## qsox1 Sulfhydryl oxidase, Danio rerio

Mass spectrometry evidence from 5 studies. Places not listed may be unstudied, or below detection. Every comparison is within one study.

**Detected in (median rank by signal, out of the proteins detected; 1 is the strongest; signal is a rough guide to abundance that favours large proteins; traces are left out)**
- sperm: rank 1100 of 4700 (1 study)
- atrium: rank 1300 of 5300 (1 study)
- ventricle: rank 2000 of 5000 (1 study)
- eye: rank 1700 of 2700 (1 study)
- embryo: rank 2000 of 3800 (1 study)
- larval trunk: rank 3600 of 5700 (1 study)